# Vesicle-associated membrane protein 4 (Vamp4), Rattus norvegicus

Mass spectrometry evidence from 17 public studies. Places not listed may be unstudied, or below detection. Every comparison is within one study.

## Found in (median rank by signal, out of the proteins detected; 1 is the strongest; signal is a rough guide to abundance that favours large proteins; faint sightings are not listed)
liver: #2100 of 5600 (2 studies, 980 to 3200)
cortical neurons: #2000 of 4700 (1 study)
cultured neuronal cells: #2600 of 6300 (1 study)
cardiomyocytes: #2300 of 4000 (1 study)
cerebral cortex: #2500 of 3900 (1 study)
hippocampus: #3700 of 6800 (4 studies, 2200 to 5700)
neurointermediate lobe of pituitary: #3700 of 6800 (1 study)
INS-1 cells: #3200 of 5000 (1 study)
INS-1E cells: #4700 of 10000 (1 study)
frontal cortex: #4700 of 6700 (1 study)

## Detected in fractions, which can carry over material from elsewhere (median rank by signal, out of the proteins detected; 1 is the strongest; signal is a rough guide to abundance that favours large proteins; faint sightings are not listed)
L6 myoblasts, membranes: #700 of 6200 (1 study)
brain, synaptic vesicles: #810 of 3200 (1 study)

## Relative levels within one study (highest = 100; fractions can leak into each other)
fractions of INS-1E cells: membranes 100, whole 70, nucleus 48, cytoplasm 24

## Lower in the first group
thapsigargin 200 nM (24 h) vs untreated, in rat INS-1E insulinoma cells: 1.4× (n=2)
3 days of differentiation vs undifferentiated myoblasts, in membrane-enriched fraction of rat L6 myoblast cell line differentiated into myotubes: 1.5× (n=3)
7-day myotubes vs undifferentiated myoblasts, in membrane-enriched fraction of rat L6 myoblast cell line differentiated into myotubes: 1.6× (n=3)

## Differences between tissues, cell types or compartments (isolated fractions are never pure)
cytoplasm vs total lysate, in Rattus norvegicus INS-1E cells: 4.3× lower (n=3)
nucleus vs total lysate, in Rattus norvegicus INS-1E cells: 1.5× lower (n=3)